## Ipo11 Importin 11, Rattus norvegicus

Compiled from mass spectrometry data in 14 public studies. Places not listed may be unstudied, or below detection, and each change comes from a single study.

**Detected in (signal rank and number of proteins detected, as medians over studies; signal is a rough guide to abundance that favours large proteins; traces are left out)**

* heart primordium; no. 1600 of 7200 (1 study)
* primitive heart tube; no. 1700 of 7100 (1 study)
* RCS cells; no. 1700 of 3400 (1 study)
* astrocytes; no. 1900 of 3700 (1 study)
* cultured neuronal cells; no. 2700 of 6300 (1 study)
* neurointermediate lobe of pituitary; no. 3200 of 7800 (1 study)
* INS-1 cells; no. 2700 of 5000 (1 study)
* thymus; no. 2500 of 3800 (1 study)
* PC12 cells; no. 2500 of 3600 (1 study)
* frontal cortex; no. 3600 of 6700 (1 study)
* hippocampus; no. 4500 of 8000 (3 studies, 2800 to 4700)
* heart; no. 4600 of 6700 (1 study)

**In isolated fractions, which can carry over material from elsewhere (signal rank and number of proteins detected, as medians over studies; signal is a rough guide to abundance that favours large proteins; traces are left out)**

* L6 myoblasts, membranes; no. 1700 of 6200 (1 study)